**Phosphoinositide molecular species in the embryonic mouse cerebral cortex of Mboat7 heterozygotes at E13.5 versus E12.5**

Cortices were dissected from Mboat7 heterozygous mouse embryos at two early stages of neurogenesis, E12.5 and E13.5. Phosphatidylinositol 4-phosphate (PI4P) and phosphatidylinositol 4,5-bisphosphate (PI(4,5)P2) molecular species were measured by supercritical fluid chromatography–tandem mass spectrometry after methylation. MBOAT7 (LPLAT11) is the acyltransferase that loads arachidonic acid into phosphatidylinositol; in this study heterozygotes served as the control genotype. PI(4,5)P2 is made from PI4P by PI4P 5-kinases, of which PIPKIγ, the main brain isoform, begins to be expressed around E12.

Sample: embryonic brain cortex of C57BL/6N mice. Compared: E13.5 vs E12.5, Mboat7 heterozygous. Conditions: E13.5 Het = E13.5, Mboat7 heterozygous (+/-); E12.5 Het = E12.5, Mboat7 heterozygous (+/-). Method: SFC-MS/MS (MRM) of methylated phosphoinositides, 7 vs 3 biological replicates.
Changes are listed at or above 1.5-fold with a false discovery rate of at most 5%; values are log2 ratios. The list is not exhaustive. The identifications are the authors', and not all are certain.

Of 35 compounds tested, 14 were higher and 3 lower in “E13.5 Het” than in “E12.5 Het”.

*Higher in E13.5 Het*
metabolite	log2 fold change
PIP2 36:4	+1.9
PIP2 38:6	+1.3
PIP2 38:5	+1.2
PIP2 36:3	+1.2
PIP2 40:7	+1.1
PIP2 32:1	+1.1
PIP 36:4	+1.0
PIP2 38:4	+1.0
PIP 38:6	+1.0
PIP 40:7	+1.0
PIP2 38:3	+0.9
PIP2 40:6	+0.8
PIP 38:5	+0.6
PIP2 34:2	+0.6

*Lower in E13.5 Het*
molecule	log2 fold change
PIP 40:3	-1.6
PIP 36:1	-1.0
PIP 36:2	-0.6

The largest rises are in PI(4,5)P2 species, including arachidonoyl 38:4 and polyunsaturated species such as 36:4, 38:5, 38:6 and 40:7, while a few PI4P species with mono- or di-unsaturated chains (36:1, 36:2) fall. This fits increasing conversion of PI4P to PI(4,5)P2 as the cortex matures. Amounts are expressed per cortex, so growth of the cortex between these stages contributes to the increases.